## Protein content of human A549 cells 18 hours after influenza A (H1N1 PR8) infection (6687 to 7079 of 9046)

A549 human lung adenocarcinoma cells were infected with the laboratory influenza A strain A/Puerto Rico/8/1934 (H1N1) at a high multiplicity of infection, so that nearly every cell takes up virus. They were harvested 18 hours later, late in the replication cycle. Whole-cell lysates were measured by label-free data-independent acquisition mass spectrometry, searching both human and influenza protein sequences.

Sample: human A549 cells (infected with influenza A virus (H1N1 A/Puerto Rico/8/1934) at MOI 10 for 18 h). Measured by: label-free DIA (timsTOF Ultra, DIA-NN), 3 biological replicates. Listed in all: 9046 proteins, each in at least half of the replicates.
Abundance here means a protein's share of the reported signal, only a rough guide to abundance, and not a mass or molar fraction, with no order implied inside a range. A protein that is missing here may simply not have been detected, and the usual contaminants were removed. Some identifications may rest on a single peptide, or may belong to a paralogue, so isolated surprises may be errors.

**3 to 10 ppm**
ABCA5 (Cholesterol transporter ABCA5); ABCD4 (Lysosomal cobalamin transporter ABCD4); ABHD15 (Protein ABHD15); ABHD17B (Alpha/beta hydrolase domain-containing protein 17B); ADAM15 (Disintegrin and metalloproteinase domain-containing protein 15); ADAT1 (tRNA-specific adenosine deaminase 1); ADCY9 (Adenylate cyclase type 9); AIRIM (AFG2-interacting ribosome maturation factor); ALKBH3 (Alpha-ketoglutarate-dependent dioxygenase alkB homolog 3); AMBRA1 (Activating molecule in BECN1-regulated autophagy protein 1); AMIGO2 (Amphoterin-induced protein 2); ANKRD2 (Ankyrin repeat domain-containing protein 2); ANKRD22 (Ankyrin repeat domain-containing protein 22); ANTXR1 (Anthrax toxin receptor 1); AP3S2 (AP-3 complex subunit sigma-2); AP5S1 (AP-5 complex subunit sigma-1); AP5Z1 (AP-5 complex subunit zeta-1); APLP1 (Amyloid beta precursor like protein 1); ARHGAP27 (Rho GTPase-activating protein 27); ARHGAP29 (Rho GTPase-activating protein 29); ARHGDIB (Rho GDP-dissociation inhibitor 2); ARHGEF6 (Rho guanine nucleotide exchange factor 6); ARL15 (ADP-ribosylation factor-like protein 15); ARL6IP6 (ADP-ribosylation factor-like protein 6-interacting protein 6); ARSD (Arylsulfatase D); ASB7 (Ankyrin repeat and SOCS box protein 7); B3GNTL1 (Queuosine-tRNA galactosyltransferase).
B4GALNT1 (Beta-1,4 N-acetylgalactosaminyltransferase 1); B4GALT5 (Beta-1,4-galactosyltransferase 5); B4GALT7 (Beta-1,4-galactosyltransferase 7); BAG4 (BAG family molecular chaperone regulator 4); BBLN (Bublin coiled-coil protein); BBS7 (BBSome complex member BBS7); BBX (HMG box transcription factor BBX); BCL7A (B-cell CLL/lymphoma 7 protein family member A); BCO1 (Beta,beta-carotene 15,15'-dioxygenase); BDH1 (D-beta-hydroxybutyrate dehydrogenase, mitochondrial); BICRA (BRD4-interacting chromatin-remodeling complex-associated protein); BIRC3 (Baculoviral IAP repeat-containing protein 3); BLTP1 (Bridge-like lipid transfer protein family member 1); BMERB1 (bMERB domain-containing protein 1); BMP2K (BMP-2-inducible protein kinase); BMPR1B (Bone morphogenetic protein receptor type-1B); BRSK2 (Serine/threonine-protein kinase BRSK2); C15orf61 (Uncharacterized protein C15orf61); C2CD2 (C2 domain-containing protein 2); C2orf69 (Mitochondrial protein C2orf69); C2orf76 (UPF0538 protein C2orf76); C7orf25 (UPF0415 protein C7orf25); C9orf72 (Guanine nucleotide exchange factor C9orf72); CAMKK1 (Calcium/calmodulin-dependent protein kinase kinase 1); CAPS (Calcyphosin); CARD6 (Caspase recruitment domain-containing protein 6); CBLB (E3 ubiquitin-protein ligase CBL-B).
CCDC106 (Coiled-coil domain-containing protein 106); CCDC174 (Coiled-coil domain-containing protein 174); CCDC71 (Coiled-coil domain-containing protein 71); CD109 (CD109 antigen); CD302 (CD302 antigen); CDAN1 (Codanin-1); CDC42EP2 (Cdc42 effector protein 2); CDC7 (Cell division cycle 7-related protein kinase); CENPH (Centromere protein H); CENPS (Centromere protein S); CEP131 (Centrosomal protein of 131 kDa); CEP164 (Centrosomal protein of 164 kDa); CEP295 (Centrosomal protein of 295 kDa); CEP55 (Centrosomal protein of 55 kDa); CFAP36 (Cilia- and flagella-associated protein 36); CFAP418 (Cilia- and flagella-associated protein 418); CHCHD1 (Small ribosomal subunit protein mS37); CHLSN (Protein cholesin); CHN1 (N-chimaerin); CILK1 (Serine/threonine-protein kinase ICK); CLDN1 (Claudin-1); CLIP4 (CAP-Gly domain-containing linker protein 4); COL4A1 (Collagen alpha-1(IV) chain); COQ10A (Coenzyme Q-binding protein COQ10 homolog A, mitochondrial); CPNE4 (Copine-4); CRABP2 (Cellular retinoic acid-binding protein 2); CRMP1 (Dihydropyrimidinase-related protein 1).
CRY1 (Cryptochrome-1); CSRNP2 (Cysteine/serine-rich nuclear protein 2); CTTNBP2 (Cortactin-binding protein 2); CWF19L2 (CWF19-like protein 2); CYB5R2 (NADH-cytochrome b5 reductase 2); CYP4F11 (Cytochrome P450 4F11); CYTH1 (Cytohesin-1); DCLK2 (Serine/threonine-protein kinase DCLK2); DENND11 (DENN domain-containing protein 11); DENND1A (DENN domain-containing protein 1A); DENND4A (C-myc promoter-binding protein); DENND6A (Protein DENND6A); DHRS13 (Dehydrogenase/reductase SDR family member 13); DIP2C (Disco-interacting protein 2 homolog C); DIS3L (DIS3-like exonuclease 1); DPP4 (Dipeptidyl peptidase 4); DTD2 (D-aminoacyl-tRNA deacylase 2); DTWD1 (tRNA-uridine aminocarboxypropyltransferase 1); E2F6 (Transcription factor E2F6); ECT2 (Protein ECT2); EDARADD (Ectodysplasin-A receptor-associated adapter protein); EEF2K (Eukaryotic elongation factor 2 kinase); EID2 (EP300-interacting inhibitor of differentiation 2); ENTPD4 (Ectonucleoside triphosphate diphosphohydrolase 4); ENTPD5 (Nucleoside diphosphate phosphatase ENTPD5); EOGT (EGF domain-specific O-linked N-acetylglucosamine transferase); ERCC6 (Chimeric ERCC6-PGBD3 protein).
ERCC8 (DNA excision repair protein ERCC-8); ERO1B (ERO1-like protein beta); ETFBKMT (Electron transfer flavoprotein beta subunit lysine methyltransferase); EVA1A (Protein eva-1 homolog A); EXT2 (Exostosin-2); EXTL2 (Exostosin-like 2); EZH2 (Histone-lysine N-methyltransferase EZH2); FAM241B (Protein FAM241B); FAM76A (Protein FAM76A); FAT1 (Protocadherin Fat 1); FBRSL1 (Fibrosin-1-like protein); FBXW8 (F-box/WD repeat-containing protein 8); FDX2 (Ferredoxin-2, mitochondrial); FEZ2 (Fasciculation and elongation protein zeta-2); FHIP2B (FHF complex subunit HOOK-interacting protein 2B); FILIP1 (Filamin-A-interacting protein 1); FKRP (Ribitol 5-phosphate transferase FKRP); FLYWCH1 (FLYWCH-type zinc finger-containing protein 1); FOXJ3 (Forkhead box protein J3); FSD1 (Fibronectin type III and SPRY domain-containing protein 1); FUT11 (GDP-fucose protein O-fucosyltransferase 4); FXYD2 (Sodium/potassium-transporting ATPase subunit gamma); GALNT5 (Polypeptide N-acetylgalactosaminyltransferase 5); GAREM1 (GRB2-associated and regulator of MAPK protein 1); GBA2 (Non-lysosomal glucosylceramidase); GCFC2 (Intron Large complex component GCFC2); GK (Glycerol kinase).
GMEB1 (Glucocorticoid modulatory element-binding protein 1); GMEB2 (Glucocorticoid modulatory element-binding protein 2); GMIP (GEM-interacting protein); GON4L (GON-4-like protein); GON7 (EKC/KEOPS complex subunit GON7); GPR37 (Prosaposin receptor GPR37); GPRC5B (G-protein coupled receptor family C group 5 member B); GTF2A2 (Transcription initiation factor IIA subunit 2); HAUS1 (HAUS augmin-like complex subunit 1); HCFC2 (Host cell factor 2); HEXD (Hexosaminidase D); HINT3 (Adenosine 5'-monophosphoramidase HINT3); IFT20 (Intraflagellar transport protein 20 homolog); IFT80 (Intraflagellar transport protein 80 homolog); IQCE (IQ domain-containing protein E); ITGB2 (Integrin beta-2); JADE1 (Protein Jade-1); JAM3 (Junctional adhesion molecule C); JCAD (Junctional cadherin 5-associated protein); KANK1 (KN motif and ankyrin repeat domain-containing protein 1); KANSL3 (KAT8 regulatory NSL complex subunit 3); KDM2B (Lysine-specific demethylase 2B); KDM3A (Lysine-specific demethylase 3A); KDM4A (Lysine-specific demethylase 4A); KEAP1 (Kelch-like ECH-associated protein 1); KIAA0930 (Uncharacterized protein KIAA0930); KIF24 (Kinesin-like protein KIF24).
KLHL5 (Kelch-like protein 5); KNL1 (Outer kinetochore KNL1 complex subunit KNL1); KNSTRN (Small kinetochore-associated protein); KRIT1 (Krev interaction trapped protein 1); L3MBTL2 (Lethal(3)malignant brain tumor-like protein 2); LAMA3 (Laminin subunit alpha-3); LOXL2 (Lysyl oxidase homolog 2); LPIN3 (Phosphatidate phosphatase LPIN3); LRRC14 (Leucine-rich repeat-containing protein 14); LYRM2 (LYR motif-containing protein 2); LYRM4 (LYR motif-containing protein 4); LZTS2 (Leucine zipper putative tumor suppressor 2); MACO1 (Macoilin); MAML1 (Mastermind-like protein 1); MAP3K2 (Mitogen-activated protein kinase kinase kinase 2); MAP9 (Microtubule-associated protein 9); MBOAT2 (Membrane-bound glycerophospholipid O-acyltransferase 2); MBTPS1 (Membrane-bound transcription factor site-1 protease); MDM1 (Nuclear protein MDM1); MFSD9 (Major facilitator superfamily domain-containing protein 9); MICOS10 (MICOS complex subunit MIC10); MKLN1 (Muskelin); MKRN1 (E3 ubiquitin-protein ligase makorin-1); MMD (Monocyte to macrophage differentiation factor); MMS22L (Protein MMS22-like); MORC4 (MORC family CW-type zinc finger protein 4); MPC2 (Mitochondrial pyruvate carrier 2).
MRTFA (Myocardin-related transcription factor A); MSANTD2 (Myb/SANT-like DNA-binding domain-containing protein 2); MT-ND5 (NADH-ubiquinone oxidoreductase chain 5); MTG2 (Mitochondrial ribosome-associated GTPase 2); MTR (Methionine synthase); MUS81 (Structure-specific endonuclease subunit MUS81); MZT1 (Mitotic-spindle organizing protein 1); MZT2A (Mitotic-spindle organizing protein 2A); NAXD (ATP-dependent (S)-NAD(P)H-hydrate dehydratase); NCKIPSD (NCK-interacting protein with SH3 domain); NDEL1 (Nuclear distribution protein nudE-like 1); NDRG4 (Protein NDRG4); NEBL (Nebulette); NEK6 (Serine/threonine-protein kinase Nek6); NFE2L1 (Endoplasmic reticulum membrane sensor NFE2L1); NFIL3 (Nuclear factor interleukin-3-regulated protein); NKAPD1 (Uncharacterized protein NKAPD1); NOP10 (H/ACA ribonucleoprotein complex subunit 3); NOTCH1 (Neurogenic locus notch homolog protein 1); NR4A3 (Nuclear receptor subfamily 4 group A member 3); NUAK2 (NUAK family SNF1-like kinase 2); NUDT3 (Diphosphoinositol polyphosphate phosphohydrolase 1); NUDT6 (Nucleoside diphosphate-linked moiety X motif 6); NUDT8 (Mitochondrial coenzyme A diphosphatase NUDT8); OBSL1 (Obscurin-like protein 1); ORC1 (Origin recognition complex subunit 1); OSBPL1A (Oxysterol-binding protein-related protein 1).
OSBPL2 (Oxysterol-binding protein-related protein 2); OVCA2 (Esterase OVCA2); OXCT1 (Succinyl-CoA:3-ketoacid coenzyme A transferase 1, mitochondrial); OXLD1 (Oxidoreductase-like domain-containing protein 1); PAAT (ATPase PAAT); PABIR1 (PPP2R1A-PPP2R2A-interacting phosphatase regulator 1); PACS2 (Phosphofurin acidic cluster sorting protein 2); PARP16 (Protein mono-ADP-ribosyltransferase PARP16); PDE5A (cGMP-specific 3',5'-cyclic phosphodiesterase); PDK4 ([Pyruvate dehydrogenase (acetyl-transferring)] kinase isozyme 4, mitochondrial); PGAP2 (Acyltransferase PGAP2); PGPEP1 (Pyroglutamyl-peptidase 1); PHACTR4 (Phosphatase and actin regulator 4); PHF21A (PHD finger protein 21A); PHLDA3 (Pleckstrin homology-like domain family A member 3); PHYKPL (5-phosphohydroxy-L-lysine phospho-lyase); PISD (Phosphatidylserine decarboxylase proenzyme, mitochondrial); PKLR (Pyruvate kinase PKLR); PKP4 (Plakophilin-4); PLAUR (Urokinase plasminogen activator surface receptor); PLCL2 (Inactive phospholipase C-like protein 2); PLEKHG3 (Pleckstrin homology domain-containing family G member 3); PLEKHM1 (Pleckstrin homology domain-containing family M member 1); PLEKHM2 (Pleckstrin homology domain-containing family M member 2); PLPP1 (Phospholipid phosphatase 1); PLXNB1 (Plexin-B1); PMF1 (Polyamine-modulated factor 1).
POLK (DNA polymerase kappa); POLR3G (DNA-directed RNA polymerase III subunit RPC7); POLR3K (DNA-directed RNA polymerase III subunit RPC10); POMGNT1 (Protein O-linked-mannose beta-1,2-N-acetylglucosaminyltransferase 1); PPP2R3C (Serine/threonine-protein phosphatase 2A regulatory subunit B'' subunit gamma); PRMT7 (Protein arginine N-methyltransferase 7); PRPF40B (Pre-mRNA-processing factor 40 homolog B); PTPN14 (Tyrosine-protein phosphatase non-receptor type 14); PYROXD1 (Pyridine nucleotide-disulfide oxidoreductase domain-containing protein 1); R3HCC1 (R3H and coiled-coil domain-containing protein 1); R3HCC1L (Coiled-coil domain-containing protein R3HCC1L); RAB28 (Ras-related protein Rab-28); RAB2B (Ras-related protein Rab-2B); RAB37 (Ras-related protein Rab-37); RAB39B (Ras-related protein Rab-39B); RAB3A (Ras-related protein Rab-3A); RABEPK (Rab9 effector protein with kelch motifs); RAD51C (DNA repair protein RAD51 homolog 3); RALGAPA1 (Ral GTPase-activating protein subunit alpha-1); RAP1GAP2 (Rap1 GTPase-activating protein 2); RASSF7 (Ras association domain-containing protein 7); RASSF8 (Ras association domain-containing protein 8); RC3H1 (Roquin-1); RCBTB1 (RCC1 and BTB domain-containing protein 1); REX1BD (Required for excision 1-B domain-containing protein); RGS20 (Regulator of G-protein signaling 20); RIPK4 (Receptor-interacting serine/threonine-protein kinase 4).
RNF145 (RING finger protein 145); RNF149 (E3 ubiquitin-protein ligase RNF149); RNF6 (E3 ubiquitin-protein ligase RNF6); ROGDI (Protein rogdi homolog); ROR1 (Inactive tyrosine-protein kinase transmembrane receptor ROR1); RPL26L1 (Ribosomal protein uL24-like); RPS6KB1 (Ribosomal protein S6 kinase beta-1); RTP4 (Receptor-transporting protein 4); RUNDC1 (RUN domain-containing protein 1); RUNX3 (Runt-related transcription factor 3); RXRA (Retinoic acid receptor RXR-alpha); SAMD1 (Sterile alpha motif domain-containing protein 1); SANBR (SANT and BTB domain regulator of class switch recombination); SAP30L (Histone deacetylase complex subunit SAP30L); SASH1 (SAM and SH3 domain-containing protein 1); SCD5 (Stearoyl-CoA desaturase 5); SDK2 (Protein sidekick-2); SECISBP2 (Selenocysteine insertion sequence-binding protein 2); SEMA4B (Semaphorin-4B); SEPTIN3 (Neuronal-specific septin-3); SETD1B (Histone-lysine N-methyltransferase SETD1B); SFR1 (Swi5-dependent recombination DNA repair protein 1 homolog); SFXN5 (Sideroflexin-5); SGCD (Delta-sarcoglycan); SGSM3 (Small G protein signaling modulator 3); SHROOM2 (Protein Shroom2); SIRPA (Tyrosine-protein phosphatase non-receptor type substrate 1).
SLC25A29 (Mitochondrial basic amino acids transporter); SLC25A51 (Mitochondrial nicotinamide adenine dinucleotide transporter SLC25A51); SLC26A2 (Sulfate transporter); SLC30A5 (Proton-coupled zinc antiporter SLC30A5); SLC31A1 (High affinity copper uptake protein 1); SLC35C1 (GDP-fucose transporter 1); SLC5A6 (Sodium-dependent multivitamin transporter); SMIM7 (Small integral membrane protein 7); SMN1 (Survival motor neuron protein); SMOX (Spermine oxidase); SMPDL3B (Acid sphingomyelinase-like phosphodiesterase 3b); SNAPC4 (snRNA-activating protein complex subunit 4); SOX12 (Transcription factor SOX-12); SP1 (Transcription factor Sp1); SP3 (Transcription factor Sp3); SPATA2 (Spermatogenesis-associated protein 2); SPRY4 (Protein sprouty homolog 4); SPTLC3 (Serine palmitoyltransferase 3); SRGN (Serglycin); SS18 (Protein SSXT); SSH2 (Protein phosphatase Slingshot homolog 2); STARD3 (StAR-related lipid transfer protein 3); STIM2 (Stromal interaction molecule 2); STRIP2 (Striatin-interacting protein 2); SUFU (Suppressor of fused homolog); SVBP (Small vasohibin-binding protein); SYNC (Syncoilin).
TAPBP (Tapasin); TARS3 (Threonine--tRNA ligase 2, cytoplasmic); TBC1D12 (TBC1 domain family member 12); TBC1D14 (TBC1 domain family member 14); TBC1D9 (TBC1 domain family member 9); TCEAL9 (Transcription elongation factor A protein-like 9); TECPR2 (Tectonin beta-propeller repeat-containing protein 2); TENT5A (Terminal nucleotidyltransferase 5A); TEX2 (Testis-expressed protein 2); TGFBR1 (TGF-beta receptor type-1); TGFBRAP1 (Transforming growth factor-beta receptor-associated protein 1); TIFA (TRAF-interacting protein with FHA domain-containing protein A); TIPIN (TIMELESS-interacting protein); TLR3 (Toll-like receptor 3); TM4SF18 (Transmembrane 4 L6 family member 18); TM7SF3 (Transmembrane 7 superfamily member 3); TMBIM1 (Protein lifeguard 3); TMEM131 (Transmembrane protein 131); TMEM165 (Putative divalent cation/proton antiporter TMEM165); TMEM259 (Membralin); TMEM38B (Trimeric intracellular cation channel type B); TMEM68 (DGAT1/2-independent enzyme synthesizing storage lipids); TMEM94 (Transmembrane protein 94); TNFAIP8 (Tumor necrosis factor alpha-induced protein 8); TNFRSF10A (Tumor necrosis factor receptor superfamily member 10A); TNIP2 (TNFAIP3-interacting protein 2); TNKS (Poly [ADP-ribose] polymerase tankyrase-1).
TNRC6C (Trinucleotide repeat-containing gene 6C protein); TONSL (Tonsoku-like protein); TP53 (Cellular tumor antigen p53); TPRG1L (Tumor protein p63-regulated gene 1-like protein); TPST1 (Protein-tyrosine sulfotransferase 1); TRAM2 (Translocating chain-associated membrane protein 2); TRANK1 (TPR and ankyrin repeat-containing protein 1); TRIM8 (E3 ubiquitin-protein ligase TRIM8); TRMT61B (tRNA (adenine(58)-N(1))-methyltransferase, mitochondrial); TSC1 (Hamartin); TSKU (Tsukushi); TSPAN14 (Tetraspanin-14); TXNDC11 (Thioredoxin domain-containing protein 11); UBE2B (Ubiquitin-conjugating enzyme E2 B); UBE2F (NEDD8-conjugating enzyme UBE2F); UBL3 (Ubiquitin-like protein 3); UBN1 (Ubinuclein-1); UBR3 (E3 ubiquitin-protein ligase UBR3); UBXN2B (UBX domain-containing protein 2B); UHRF1 (E3 ubiquitin-protein ligase UHRF1); ULK3 (Serine/threonine-protein kinase ULK3); USP42 (Ubiquitin carboxyl-terminal hydrolase 42); VPS54 (Vacuolar protein sorting-associated protein 54); XYLT2 (Xylosyltransferase 2); YIPF1 (Protein YIPF1); ZBTB21 (Zinc finger and BTB domain-containing protein 21); ZC3H12A (Endoribonuclease ZC3H12A).
ZCRB1 (Zinc finger CCHC-type and RNA-binding motif-containing protein 1); ZDHHC18 (Palmitoyltransferase ZDHHC18); ZDHHC20 (Palmitoyltransferase ZDHHC20); ZDHHC21 (Palmitoyltransferase ZDHHC21); ZEB1 (Zinc finger E-box-binding homeobox 1); ZKSCAN1 (Zinc finger protein with KRAB and SCAN domains 1); ZMYND11 (Zinc finger MYND domain-containing protein 11); ZNF224 (Zinc finger protein 224); ZNF286A (Zinc finger protein 286A); ZNF629 (Zinc finger protein 629); ZNF691 (Zinc finger protein 691); ZNF800 (Zinc finger protein 800); ZNF827 (Zinc finger protein 827); ZSWIM8 (Zinc finger SWIM domain-containing protein 8); ZWINT (Outer kinetochore KNL1 complex subunit ZWINT).